**Tat (Tyrosine aminotransferase), Drosophila melanogaster [Q9VY42]**

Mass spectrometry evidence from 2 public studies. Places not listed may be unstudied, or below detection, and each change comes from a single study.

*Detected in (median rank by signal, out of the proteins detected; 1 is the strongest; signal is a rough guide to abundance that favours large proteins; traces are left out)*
• prepupa	no. 4700 of 6900 (1 study)

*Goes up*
• Lsp2 knockdown vs control [Drosophila melanogaster prepupae]: 6.4x (n=6)

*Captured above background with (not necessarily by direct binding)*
• anti-BRP immunoprecipitation vs IgG control [immunoprecipitates from synaptosome preparations of adult Drosophila melanogaster heads]: 13x (n=4)